# ABLIM2 (Actin binding LIM protein family member 2), Macaca fascicularis

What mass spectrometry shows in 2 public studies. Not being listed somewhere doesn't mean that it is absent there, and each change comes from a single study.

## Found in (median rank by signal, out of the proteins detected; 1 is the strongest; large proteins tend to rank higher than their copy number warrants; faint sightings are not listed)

• spinal cord; #2200 of 5200 (1 study)
• cerebral cortex; #2900 of 5300 (1 study)

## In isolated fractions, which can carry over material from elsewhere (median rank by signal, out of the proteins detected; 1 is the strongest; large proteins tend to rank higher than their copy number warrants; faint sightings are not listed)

• cerebral cortex, synaptosomes; #730 of 7900 (1 study)